== Schizosaccharomyces pombe SPCC285.14 (Uncharacterized protein CC285.14) ==

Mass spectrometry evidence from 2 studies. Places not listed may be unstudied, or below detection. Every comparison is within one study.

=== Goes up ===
  fission yeast p41-nmt1:slp1 cells grown in EMM | thiamine (4 h, slp1 repression) vs 0 h | 1.7-fold (n=4)
  fission yeast p41-nmt1:slp1 cells grown in EMM | thiamine (6 h, slp1 repression) vs 0 h | 1.8-fold (n=4)
  Schizosaccharomyces pombe whole-cell lysates | phosphate-free medium for 4 h vs before starvation | 1.4-fold
  Schizosaccharomyces pombe whole-cell lysates | phosphate-free medium for 8 h vs before starvation | 1.7-fold
  Schizosaccharomyces pombe whole-cell lysates | phosphate-free medium for 12 h vs before starvation | 1.8-fold
  Schizosaccharomyces pombe whole-cell lysates | phosphate-free medium for 24 h vs before starvation | 1.8-fold